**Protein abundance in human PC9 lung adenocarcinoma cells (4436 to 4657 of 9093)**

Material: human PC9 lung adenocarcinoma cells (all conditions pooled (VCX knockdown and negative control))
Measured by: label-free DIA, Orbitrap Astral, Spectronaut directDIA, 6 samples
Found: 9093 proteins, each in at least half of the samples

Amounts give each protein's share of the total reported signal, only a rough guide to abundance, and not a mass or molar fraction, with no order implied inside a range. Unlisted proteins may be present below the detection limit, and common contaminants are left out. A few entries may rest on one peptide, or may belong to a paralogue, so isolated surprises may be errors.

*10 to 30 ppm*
10835121 (pyruvate kinase isozymes R/L isoform 1)
109150416 (peroxidasin homolog precursor)
109255228 (centrosomal protein of 170 kDa isoform alpha)
110347443 (TATA element modulatory factor)
110347463 (transcription factor HIVEP2)
110611228 (utrophin)
110815802 (UPF0553 protein C9orf64)
112421108 (protein capicua homolog)
11345492 (serine racemase)
115430213 (small integral membrane protein 7 precursor)
11545859 (Golgi phosphoprotein 3)
118498337 (E3 ubiquitin-protein ligase HECTD1)
119943100 (propionyl-CoA carboxylase beta chain, mitochondrial isoform 1 precursor)
120659785 (serine/threonine-protein kinase D2 isoform A)
122937263 (alpha-ketoglutarate-dependent dioxygenase FTO)
122937442 (transmembrane protein 223)
122939167 (WD repeat domain phosphoinositide-interacting protein 3)
12408677 (prefoldin subunit 4)
124256478 (autophagy-related protein 16-1 isoform 2)
13375901 (PRKR-interacting protein 1)
13376439 (ubiquitin domain-containing protein 1)
134142826 (pericentriolar material 1 protein)
134142828 (mRNA-capping enzyme)
13569870 (ubiquitin-related modifier 1 homolog isoform a)
14150070 (coiled-coil-helix-coiled-coil-helix domain-containing protein 5)
14150203 (transcription elongation factor 1 homolog)
148491082 (disabled homolog 2 isoform 1)
148539876 (beta-adrenergic receptor kinase 1)
148539894 (DNA ligase 4)
148596922 (equilibrative nucleoside transporter 3 isoform a)
148612816 (ATP-dependent DNA helicase Q5 isoform 1)
148839362 (protein LSM14 homolog B)
149363656 (exocyst complex component 6B)
149589008 (xaa-Pro dipeptidase isoform 1)
15100175 (1-acyl-sn-glycerol-3-phosphate acyltransferase alpha)
153792582 (E3 ubiquitin-protein ligase TRIM32)
154426312 (SPATS2-like protein isoform b)
155030234 (ribonuclease 3 isoform 1)
156142199 (histone-lysine N-methyltransferase EHMT2 isoform b)
156627575 (UDP-N-acetylhexosamine pyrophosphorylase)
157364934 (probable fibrosin-1)
157388925 (solute carrier family 25 member 38)
157419120 (transmembrane protein 177)
15834617 (TFIIH basal transcription factor complex helicase XPD subunit isoform 1)
158534059 (formin-binding protein 4)
16306568 (poly(A) polymerase gamma)
163792194 (TRMT1-like protein isoform 1)
166064062 (solute carrier family 22 member 18)
167004078 (tRNA (guanine-N(7)-)-methyltransferase isoform a)
16757970 (protein Niban)
170932469 (sugar transporter SWEET1 isoform a)
17978491 (CD97 antigen isoform 1 preproprotein)
18087811 (mediator of RNA polymerase II transcription subunit 30)
18104989 (tyrosine-protein phosphatase non-receptor type 6 isoform 1)
18450371 (receptor-type tyrosine-protein phosphatase alpha isoform 2 precursor)
187761324 (shootin-1 isoform a)
18860920 (steroid hormone receptor ERR1)
18874090 (WD repeat-containing protein 48)
189083684 (UDP-glucose 4-epimerase)
189095269 (propionyl-CoA carboxylase alpha chain, mitochondrial isoform b)
190343021 (protein transport protein Sec24D)
194328734 (PHD finger protein 10 isoform a)
194440709 (serine/threonine-protein kinase VRK2 isoform 1)
19526773 (ubiquitin-like-conjugating enzyme ATG3)
195947391 (RAD51-associated protein 1 isoform a)
197276654 (myeloid differentiation primary response protein MyD88 isoform 2)
19913396 (smoothelin isoform b)
19923907 (oxidoreductase NAD-binding domain-containing protein 1 precursor)
205277427 (protein FAM160B1 isoform a)
208973246 (dihydropteridine reductase)
209862789 (protein-methionine sulfoxide oxidase MICAL3 isoform 1)
209862871 (tRNA (guanine(26)-N(2))-dimethyltransferase isoform 1)
21237783 (conserved oligomeric Golgi complex subunit 1)
212549736 (anaphase-promoting complex subunit 7 isoform a)
212549753 (calcium/calmodulin-dependent protein kinase type II subunit delta isoform 5)
21361163 (vitamin K-dependent gamma-carboxylase isoform 1)
21361837 (PITH domain-containing protein 1)
21362088 (DNA replication complex GINS protein PSF3 isoform b)
21396487 (NADH dehydrogenase [ubiquinone] complex I, assembly factor 7 isoform 1)
215422355 (patatin-like phospholipase domain-containing protein 4 isoform 1 precursor)
219555649 (CTD nuclear envelope phosphatase 1)
219842325 (microtubule-associated protein RP/EB family member 2 isoform 2)
22165400 (acyl-coenzyme A thioesterase 11 isoform 2)
22218345 (ceramide synthase 5)
223633935 (proline and serine-rich protein 2)
223671919 (GDP-fucose transporter 1 isoform b)
223941876 (tyrosine-protein phosphatase non-receptor type 3 isoform 1)
22507409 (TBC1 domain family member 22A)
22538446 (quinone oxidoreductase PIG3 isoform 1)
22748889 (UPF0586 protein C9orf41)
238908503 (DNA-directed RNA polymerase III subunit RPC2 isoform 1)
239049591 (glycogen [starch] synthase, muscle isoform 2)
240849531 (conserved oligomeric Golgi complex subunit 5 isoform 1)
24234683 (ubiquitin carboxyl-terminal hydrolase 11)
24307919 (U4/U6.U5 small nuclear ribonucleoprotein 27 kDa protein)
24308111 (FGFR1 oncogene partner 2 isoform 1)
25282469 (retinol dehydrogenase 10)
256818825 (THAP domain-containing protein 4 isoform 1)
259013211 (UPF0574 protein C9orf169)
259155302 (nuclear factor NF-kappa-B p105 subunit isoform 2)
260064009 (ubiquitin carboxyl-terminal hydrolase 24)
26051231 (serine beta-lactamase-like protein LACTB, mitochondrial isoform a)
260656037 (neuropathy target esterase isoform a)
261878485 (melanoma-associated antigen 12)
27477070 (TATA-binding protein-associated factor 172)
27734727 (INO80 complex subunit E)
27734761 (E3 SUMO-protein ligase NSE2)
281182822 (stromal interaction molecule 2 isoform 2 precursor)
283046669 (major facilitator superfamily domain-containing protein 5 isoform 2 precursor)
283135176 (inositol-3-phosphate synthase 1 isoform 2)
28558979 (mediator of RNA polymerase II transcription subunit 27 isoform 1)
28872732 (39S ribosomal protein L43, mitochondrial isoform b)
289577131 (transcription factor Sp3 isoform 3)
291219924 (signal transducer and activator of transcription 2 isoform 2)
291327522 (serine incorporator 5 isoform 1)
295844834 (N-acetyl-D-glucosamine kinase)
296010866 (signal transducer and activator of transcription 6 isoform 1)
296011086 (bromodomain and WD repeat-containing protein 3)
296179376 (transcriptional regulator Kaiso)
29826319 (alpha-adducin isoform a)
30410790 (tumor suppressor candidate 3 isoform b precursor)
305855078 (CGG triplet repeat-binding protein 1)
312434011 (histone acetyltransferase KAT7 isoform 2)
31377667 (lon protease homolog 2, peroxisomal)
314122191 (transmembrane protein 56)
31542641 (mitochondrial tRNA-specific 2-thiouridylase 1)
31542673 (charged multivesicular body protein 6)
31542783 (E3 ubiquitin-protein ligase RNF185 isoform 1)
31563386 (sulfotransferase family cytosolic 2B member 1 isoform b)
32313599 (kunitz-type protease inhibitor 1 isoform 1 precursor)
323276616 (COMMD3-BMI1 read-through protein)
32880199 (probable E3 ubiquitin-protein ligase makorin-2 isoform 1)
33457344 (conserved oligomeric Golgi complex subunit 6 isoform 1)
34147529 (biorientation of chromosomes in cell division protein 1 isoform a)
343780938 (sorting nexin-29)
343887376 (glutaredoxin-1)
346986334 (bis(5'-nucleosyl)-tetraphosphatase [asymmetrical])
38158022 (probable ATP-dependent RNA helicase DHX34)
38455402 (neutrophil gelatinase-associated lipocalin precursor)
38570156 (5'-nucleotidase domain-containing protein 1)
387598051 (exostosin-like 2 isoform 2)
38788260 (nucleosome-remodeling factor subunit BPTF isoform 2)
38788380 (probable 2-oxoglutarate dehydrogenase E1 component DHKTD1, mitochondrial)
39812106 (serine incorporator 3 precursor)
39812378 (ran-binding protein 9)
39930351 (dynamin-binding protein)
39930517 (atherin)
40018629 (WASH complex subunit 7)
40068479 (rRNA methyltransferase 1, mitochondrial precursor)
40254446 (cullin-5)
40254931 (uncharacterized protein C1orf112)
40538794 (centrosomal protein of 85 kDa)
40548391 (transmembrane protein 18)
40807447 (proline-rich protein PRCC)
42740903 (mTERF domain-containing protein 2)
42741648 (15 kDa selenoprotein isoform 1 precursor)
44890068 (zinc finger MYM-type protein 4)
4502623 (cyclin-H isoform 1)
4503325 (deoxyhypusine synthase isoform a)
4503843 (AP-1 complex subunit gamma-like 2)
4505751 (profilin-2 isoform b)
4506153 (prostasin preproprotein)
4506367 (ras-related protein Rab-3A)
4506925 (SH3 domain-binding glutamic acid-rich-like protein)
4507703 (protein TSSC1)
4507751 (thymidylate synthase)
45439329 (protein-cysteine N-palmitoyltransferase porcupine isoform A)
45505155 (F-box only protein 38 isoform a)
4557665 (insulin-like growth factor 1 receptor precursor)
4557871 (serotransferrin precursor)
4557896 (myotubularin)
46094065 (solute carrier family 25 member 40)
46361976 (sugar phosphate exchanger 3 isoform 1)
46592991 (GRIP1-associated protein 1 isoform 1)
467091962 (PHD finger protein 20-like protein 1 isoform 4)
46909598 (disintegrin and metalloproteinase domain-containing protein 15 isoform 5 preproprotein)
47419916 (tryptophan--tRNA ligase, cytoplasmic isoform a)
4757774 (ADP-ribosylation factor-like protein 3)
4758034 (cytochrome c oxidase assembly protein COX11, mitochondrial isoform 1)
4758092 (di-N-acetylchitobiase precursor)
4758472 (G protein pathway suppressor 2)
48255957 (plasma membrane calcium-transporting ATPase 4 isoform 4b)
4826675 (cyclin-dependent kinase 5 isoform 1)
49227854 (mediator of RNA polymerase II transcription subunit 10)
49574510 (complex I intermediate-associated protein 30, mitochondrial precursor)
50301234 (iron-sulfur cluster co-chaperone protein HscB, mitochondrial precursor)
50409856 (aftiphilin isoform c)
50843820 (sickle tail protein homolog isoform 1)
514052667 (ubiquitin-conjugating enzyme E2 E3)
5453894 (phosphatidylinositol 4,5-bisphosphate 3-kinase catalytic subunit beta isoform isoform 1)
56090582 (immunity-related GTPase family Q protein)
56237029 (integrin alpha-5 precursor)
56549119 (dynamin-2 isoform 3)
56682964 (legumain preproprotein)
5729980 (phosphomevalonate kinase)
58761498 (heterogeneous nuclear ribonucleoprotein A1-like 2)
5901956 (follistatin-related protein 1 precursor)
59891448 (rapamycin-insensitive companion of mTOR)
62460633 (protein SCAF8)
63054832 (cytochrome b561)
68509938 (Golli-MBP isoform 2)
71067336 (CD99 antigen-like protein 2 isoform 1 precursor)
72534716 (mitochondrial calcium uniporter regulator 1)
74229027 (F-box only protein 7 isoform 1)
7656849 (isobutyryl-CoA dehydrogenase, mitochondrial)
7656967 (cadherin EGF LAG seven-pass G-type receptor 1 precursor)
7661742 (leydig cell tumor 10 kDa protein homolog)
7661832 (RNA polymerase II subunit A C-terminal domain phosphatase SSU72)
7661906 (PCNA-associated factor isoform 1)
7706011 (cytochrome c oxidase assembly protein COX16 homolog, mitochondrial isoform 1 precursor)
7706343 (mitotic spindle-associated MMXD complex subunit MIP18)
7706429 (trafficking protein particle complex subunit 2-like protein)
7706457 (A-kinase anchor protein 11)
7706563 (ras-related protein Rab-8B)
77917604 (ubiquitin domain-containing protein UBFD1)
82546838 (ADP-ribosylation factor-like protein 5A isoform 2)
82546843 (breakpoint cluster region protein isoform 1)
8394376 (syntaxin-18)
85067507 (CCR4-NOT transcription complex subunit 7 isoform 1)
8923559 (3-oxoacyl-[acyl-carrier-protein] synthase, mitochondrial isoform 1 precursor)
90855771 (cytochrome oxidase assembly 1)
91199548 (macrosialin isoform A precursor)